## Protein content of formalin-fixed normal human breast tissue from reduction mammoplasty (1 to 244 of 5862)

Normal breast tissue removed during reduction mammoplasty was formalin-fixed and paraffin-embedded, then profiled by mass spectrometry. It served as a non-cancer reference in a large proteomic study of archival breast tumour specimens. Reduction mammoplasty tissue is mostly fibrous stroma and fat, with scattered ducts and lobules of epithelium.

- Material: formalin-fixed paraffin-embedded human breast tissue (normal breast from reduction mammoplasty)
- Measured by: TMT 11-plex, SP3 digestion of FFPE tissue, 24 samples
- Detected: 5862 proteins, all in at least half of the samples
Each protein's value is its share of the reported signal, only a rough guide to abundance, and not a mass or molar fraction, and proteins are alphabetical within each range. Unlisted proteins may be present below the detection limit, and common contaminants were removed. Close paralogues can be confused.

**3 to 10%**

| gene | protein id | protein |
| --- | --- | --- |
| ALB | P02768 | Albumin |
| COL6A3 | P12111 | Collagen alpha-3(VI) chain |

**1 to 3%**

| gene | accession | description |
| --- | --- | --- |
| TF | P02787 | Serotransferrin |
| VIM | P08670 | Vimentin |

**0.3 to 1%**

| symbol | accession | protein name |
| --- | --- | --- |
| ACTB | P60709 | Actin, cytoplasmic 1 |
| ADH1B | P00325 | All-trans-retinol dehydrogenase [NAD(+)] ADH1B |
| AHNAK | Q09666 | Neuroblast differentiation-associated protein AHNAK |
| ANXA2 | P07355 | Annexin A2 |
| APOA1 | P02647 | Apolipoprotein A-I |
| C3 | P01024 | Complement C3 |
| COL14A1 | Q05707 | Collagen alpha-1(XIV) chain |
| COL1A1 | P02452 | Collagen alpha-1(I) chain |
| COL1A2 | P08123 | Collagen alpha-2(I) chain |
| COL6A1 | P12109 | Collagen alpha-1(VI) chain |
| COL6A2 | P12110 | Collagen alpha-2(VI) chain |
| DCN | P07585 | Decorin |
| ENO1 | P06733 | Alpha-enolase |
| FBN1 | P35555 | Fibrillin-1 |
| FGA | P02671 | Fibrinogen alpha chain |
| FLNA | P21333 | Filamin-A |
| H4C1 | P62805 | Histone H4 |
| HBA1 | P69905 | Hemoglobin subunit alpha |
| HSPG2 | P98160 | Basement membrane-specific heparan sulfate proteoglycan core protein |
| IGHA1 | P01876 | Immunoglobulin heavy constant alpha 1 |
| IGHG1 | P01857 | Immunoglobulin heavy constant gamma 1 |
| IGHG3 | P01860 | Immunoglobulin heavy constant gamma 3 |
| KRT8 | P05787 | Keratin, type II cytoskeletal 8 |
| LMNA | P02545 | Prelamin-A/C |
| LUM | P51884 | Lumican |
| MYH9 | P35579 | Myosin-9 |
| OGN | P20774 | Mimecan |
| PLEC | Q15149 | Plectin |
| PLIN4 | Q96Q06 | Perilipin-4 |

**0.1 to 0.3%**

| symbol | protein id | name |
| --- | --- | --- |
| A2M | P01023 | Alpha-2-macroglobulin |
| ACTN1 | P12814 | Alpha-actinin-1 |
| ACTN4 | O43707 | Alpha-actinin-4 |
| ALDOA | P04075 | Fructose-bisphosphate aldolase A |
| ANXA1 | P04083 | Annexin A1 |
| ANXA5 | P08758 | Annexin A5 |
| ANXA6 | P08133 | Annexin A6 |
| APOB | P04114 | Apolipoprotein B-100 |
| ATP5F1A | P25705 | ATP synthase F(1) complex subunit alpha, mitochondrial |
| ATP5F1B | P06576 | ATP synthase F(1) complex subunit beta, mitochondrial |
| C4A | P0C0L4 | Complement C4-A |
| CALD1 | Q05682 | Caldesmon |
| CAVIN1 | Q6NZI2 | Caveolae-associated protein 1 |
| CFB | P00751 | Complement factor B |
| CFH | P08603 | Complement factor H |
| CFL1 | P23528 | Cofilin-1 |
| CLTC | Q00610 | Clathrin heavy chain 1 |
| COL12A1 | Q99715 | Collagen alpha-1(XII) chain |
| COL3A1 | P02461 | Collagen alpha-1(III) chain |
| COL6A6 | A6NMZ7 | Collagen alpha-6(VI) chain |
| CP | P00450 | Ceruloplasmin |
| CPA3 | P15088 | Mast cell carboxypeptidase A |
| CSRP1 | P21291 | Cysteine and glycine-rich protein 1 |
| DPYSL2 | Q16555 | Dihydropyrimidinase-related protein 2 |
| DSP | P15924 | Desmoplakin |
| DYNC1H1 | Q14204 | Cytoplasmic dynein 1 heavy chain 1 |
| EEF1A1 | P68104 | Elongation factor 1-alpha 1 |
| EEF2 | P13639 | Elongation factor 2 |
| EHD2 | Q9NZN4 | EH domain-containing protein 2 |
| FABP4 | P15090 | Fatty acid-binding protein, adipocyte |
| FASN | P49327 | Fatty acid synthase |
| FGB | P02675 | Fibrinogen beta chain |
| FGG | P02679 | Fibrinogen gamma chain |
| FLNB | O75369 | Filamin-B |
| FN1 | P02751 | Fibronectin |
| GAPDH | P04406 | Glyceraldehyde-3-phosphate dehydrogenase |
| GC | P02774 | Vitamin D-binding protein |
| GPD1 | P21695 | Glycerol-3-phosphate dehydrogenase [NAD(+)], cytoplasmic |
| GSN | P06396 | Gelsolin |
| H1-0 | P07305 | Histone H1.0 |
| H1-4 | P10412 | Histone H1.4 |
| H2BC12 | O60814 | Histone H2B type 1-K |
| H2BC18 | Q5QNW6 | Histone H2B type 2-F |
| H3C1 | P68431 | Histone H3.1 |
| HBB | P68871 | Hemoglobin subunit beta |
| HNRNPA2B1 | P22626 | Heterogeneous nuclear ribonucleoproteins A2/B1 |
| HNRNPC | P07910 | Heterogeneous nuclear ribonucleoproteins C1/C2 |
| HNRNPK | P61978 | Heterogeneous nuclear ribonucleoprotein K |
| HNRNPM | P52272 | Heterogeneous nuclear ribonucleoprotein M |
| HNRNPU | Q00839 | Heterogeneous nuclear ribonucleoprotein U |
| HP | P00738 | Haptoglobin |
| HP1BP3 | Q5SSJ5 | Heterochromatin protein 1-binding protein 3 |
| HPX | P02790 | Hemopexin |
| HSP90AA1 | P07900 | Heat shock protein HSP 90-alpha |
| HSP90AB1 | P08238 | Heat shock protein HSP 90-beta |
| HSP90B1 | P14625 | Endoplasmin |
| HSPA1B | P0DMV9 | Heat shock 70 kDa protein 1B |
| HSPA5 | P11021 | Endoplasmic reticulum chaperone BiP |
| HSPA8 | P11142 | Heat shock cognate 71 kDa protein |
| HSPA9 | P38646 | Stress-70 protein, mitochondrial |
| HSPD1 | P10809 | 60 kDa heat shock protein, mitochondrial |
| IGHG2 | P01859 | Immunoglobulin heavy constant gamma 2 |
| IGHM | P01871 | Immunoglobulin heavy constant mu |
| IGKC | P01834 | Immunoglobulin kappa constant |
| IGLC2 | P0DOY2 | Immunoglobulin lambda constant 2 |
| IQGAP1 | P46940 | Ras GTPase-activating-like protein IQGAP1 |
| KNG1 | P01042 | Kininogen-1 |
| KRT18 | P05783 | Keratin, type I cytoskeletal 18 |
| KRT19 | P08727 | Keratin, type I cytoskeletal 19 |
| KRT7 | P08729 | Keratin, type II cytoskeletal 7 |
| LDHB | P07195 | L-lactate dehydrogenase B chain |
| LMNB1 | P20700 | Lamin-B1 |
| LMNB2 | Q03252 | Lamin-B2 |
| LTF | P02788 | Lactotransferrin |
| MAP4 | P27816 | Microtubule-associated protein 4 |
| MSN | P26038 | Moesin |
| MYH10 | P35580 | Myosin-10 |
| MYO1C | O00159 | Unconventional myosin-Ic |
| NCL | P19338 | Nucleolin |
| NPM1 | P06748 | Nucleophosmin |
| NUMA1 | Q14980 | Nuclear mitotic apparatus protein 1 |
| P4HB | P07237 | Protein disulfide-isomerase |
| PDIA3 | P30101 | Protein disulfide-isomerase A3 |
| PFN1 | P07737 | Profilin-1 |
| PGK1 | P00558 | Phosphoglycerate kinase 1 |
| PKM | P14618 | Pyruvate kinase PKM |
| PLG | P00747 | Plasminogen |
| PLIN1 | O60240 | Perilipin-1 |
| POSTN | Q15063 | Periostin |
| PPIA | P62937 | Peptidyl-prolyl cis-trans isomerase A |
| PPIB | P23284 | Peptidyl-prolyl cis-trans isomerase B |
| PRDX1 | Q06830 | Peroxiredoxin-1 |
| PRKDC | P78527 | DNA-dependent protein kinase catalytic subunit |
| RBMX | P38159 | RNA-binding motif protein, X chromosome |
| RPL4 | P36578 | Large ribosomal subunit protein uL4 |
| RPS27A | P62979 | Ubiquitin-ribosomal protein eS31 fusion protein |
| RPS3 | P23396 | Small ribosomal subunit protein uS3 |
| RPS3A | P61247 | Small ribosomal subunit protein eS1 |
| RRBP1 | Q9P2E9 | Ribosome-binding protein 1 |
| SELENBP1 | Q13228 | Methanethiol oxidase |
| SERPINA1 | P01009 | Alpha-1-antitrypsin |
| SERPINC1 | P01008 | Antithrombin-III |
| SPTAN1 | Q13813 | Spectrin alpha chain, non-erythrocytic 1 |
| SPTBN1 | Q01082 | Spectrin beta chain, non-erythrocytic 1 |
| SYNCRIP | O60506 | Heterogeneous nuclear ribonucleoprotein Q |
| TAGLN | Q01995 | Transgelin |
| TGFBI | Q15582 | Transforming growth factor-beta-induced protein ig-h3 |
| TKT | P29401 | Transketolase |
| TLN1 | Q9Y490 | Talin-1 |
| TPM1 | P09493 | Tropomyosin alpha-1 chain |
| TPM4 | P67936 | Tropomyosin alpha-4 chain |
| TUBA1C | Q9BQE3 | Tubulin alpha-1C chain |
| TUBB | P07437 | Tubulin beta chain |
| UBA1 | P22314 | Ubiquitin-like modifier-activating enzyme 1 |
| VCL | P18206 | Vinculin |
| VCP | P55072 | Transitional endoplasmic reticulum ATPase |
| VTN | P04004 | Vitronectin |
| XRCC5 | P13010 | X-ray repair cross-complementing protein 5 |
| XRCC6 | P12956 | X-ray repair cross-complementing protein 6 |
| YWHAZ | P63104 | 14-3-3 protein zeta/delta |

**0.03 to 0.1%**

| gene | accession | protein name |
| --- | --- | --- |
| ACTA2 | P62736 | Actin, aortic smooth muscle |
| AHCY | P23526 | Adenosylhomocysteinase |
| ALDH1A1 | P00352 | Aldehyde dehydrogenase 1A1 |
| ALDH2 | P05091 | Aldehyde dehydrogenase, mitochondrial |
| ALDH7A1 | P49419 | Alpha-aminoadipic semialdehyde dehydrogenase |
| APOE | P02649 | Apolipoprotein E |
| ASPN | Q9BXN1 | Asporin |
| BGN | P21810 | Biglycan |
| CALR | P27797 | Calreticulin |
| CAND1 | Q86VP6 | Cullin-associated NEDD8-dissociated protein 1 |
| CANX | P27824 | Calnexin |
| CCT3 | P49368 | T-complex protein 1 subunit gamma |
| CCT8 | P50990 | T-complex protein 1 subunit theta |
| CKAP4 | Q07065 | Cytoskeleton-associated protein 4 |
| CTSD | P07339 | Cathepsin D |
| DDX17 | Q92841 | Probable ATP-dependent RNA helicase DDX17 |
| DHX9 | Q08211 | ATP-dependent RNA helicase A |
| DPT | Q07507 | Dermatopontin |
| EIF3A | Q14152 | Eukaryotic translation initiation factor 3 subunit A |
| EIF4G1 | Q04637 | Eukaryotic translation initiation factor 4 gamma 1 |
| EPB41L2 | O43491 | Band 4.1-like protein 2 |
| EPHX1 | P07099 | Epoxide hydrolase 1 |
| EPRS1 | P07814 | Bifunctional glutamate/proline--tRNA ligase |
| EZR | P15311 | Ezrin |
| FHL1 | Q13642 | Four and a half LIM domains protein 1 |
| GANAB | Q14697 | Neutral alpha-glucosidase AB |
| GCN1 | Q92616 | Stalled ribosome sensor GCN1 |
| GDI2 | P50395 | Rab GDP dissociation inhibitor beta |
| GLUD1 | P00367 | Glutamate dehydrogenase 1, mitochondrial |
| GPI | P06744 | Glucose-6-phosphate isomerase |
| GSTP1 | P09211 | Glutathione S-transferase P |
| H1-3 | P16402 | Histone H1.3 |
| H2AX | P16104 | Histone H2AX |
| HADHA | P40939 | Trifunctional enzyme subunit alpha, mitochondrial |
| HDLBP | Q00341 | Vigilin |
| HK1 | P19367 | Hexokinase-1 |
| HMGB1 | P09429 | High mobility group protein B1 |
| HNRNPA3 | P51991 | Heterogeneous nuclear ribonucleoprotein A3 |
| HNRNPD | Q14103 | Heterogeneous nuclear ribonucleoprotein D0 |
| HNRNPL | P14866 | Heterogeneous nuclear ribonucleoprotein L |
| HNRNPUL2 | Q1KMD3 | Heterogeneous nuclear ribonucleoprotein U-like protein 2 |
| HSPA4 | P34932 | Heat shock 70 kDa protein 4 |
| IDH1 | O75874 | Isocitrate dehydrogenase [NADP] cytoplasmic |
| IDH2 | P48735 | Isocitrate dehydrogenase [NADP], mitochondrial |
| IGLL5 | B9A064 | Immunoglobulin lambda-like polypeptide 5 |
| ILF3 | Q12906 | Interleukin enhancer-binding factor 3 |
| KTN1 | Q86UP2 | Kinectin |
| LAMC1 | P11047 | Laminin subunit gamma-1 |
| LDHA | P00338 | L-lactate dehydrogenase A chain |
| MACROH2A1 | O75367 | Core histone macro-H2A.1 |
| MDH2 | P40926 | Malate dehydrogenase, mitochondrial |
| MYH11 | P35749 | Myosin-11 |
| MYOF | Q9NZM1 | Myoferlin |
| NONO | Q15233 | Non-POU domain-containing octamer-binding protein |
| PARP1 | P09874 | Poly [ADP-ribose] polymerase 1 |
| PDCD6IP | Q8WUM4 | Programmed cell death 6-interacting protein |
| PDIA4 | P13667 | Protein disulfide-isomerase A4 |
| PGD | P52209 | 6-phosphogluconate dehydrogenase, decarboxylating |
| PIGR | P01833 | Polymeric immunoglobulin receptor |
| PRDX2 | P32119 | Peroxiredoxin-2 |
| PRELP | P51888 | Prolargin |
| PRPF8 | Q6P2Q9 | Pre-mRNA-processing-splicing factor 8 |
| PYGB | P11216 | Glycogen phosphorylase, brain form |
| RACK1 | P63244 | Small ribosomal subunit protein RACK1 |
| RPL13 | P26373 | Large ribosomal subunit protein eL13 |
| RPL13A | P40429 | Large ribosomal subunit protein uL13 |
| RPL23A | P62750 | Large ribosomal subunit protein uL23 |
| RPL24 | P83731 | Large ribosomal subunit protein eL24 |
| RPL3 | P39023 | Large ribosomal subunit protein uL3 |
| RPL6 | Q02878 | Large ribosomal subunit protein eL6 |
| RPL7A | P62424 | Large ribosomal subunit protein eL8 |
| RPS2 | P15880 | Small ribosomal subunit protein uS5 |
| RPS4X | P62701 | Small ribosomal subunit protein eS4, X isoform |
| RPS6 | P62753 | Small ribosomal subunit protein eS6 |
| RPS9 | P46781 | Small ribosomal subunit protein uS4 |
| SERPINA3 | P01011 | Alpha-1-antichymotrypsin |
| SERPINH1 | P50454 | Serpin H1 |
| SFPQ | P23246 | Splicing factor, proline- and glutamine-rich |
| SND1 | Q7KZF4 | Staphylococcal nuclease domain-containing protein 1 |
| SNRNP200 | O75643 | U5 small nuclear ribonucleoprotein 200 kDa helicase |
| sp | sp |  |
| SRSF1 | Q07955 | Serine/arginine-rich splicing factor 1 |
| SSB | P05455 | Lupus La protein |
| STIP1 | P31948 | Stress-induced-phosphoprotein 1 |
| TAGLN2 | P37802 | Transgelin-2 |
| TALDO1 | P37837 | Transaldolase |
| TNC | P24821 | Tenascin |
| TPI1 | P60174 | Triosephosphate isomerase |
| TPR | P12270 | Nucleoprotein TPR |
| UGP2 | Q16851 | UTP--glucose-1-phosphate uridylyltransferase |
| YWHAE | P62258 | 14-3-3 protein epsilon |

After albumin, extracellular matrix proteins rank highest, led by collagen VI chains, decorin, lumican, mimecan and type I collagen, and adipocyte markers such as perilipin-4 and ADH1B also appear near the top. Albumin, transferrin, immunoglobulins, complement, fibrinogen and haemoglobin come from blood and interstitial fluid held in the tissue. The luminal epithelial keratins 8 and 7 rank lower, consistent with epithelium being a minor part of normal breast.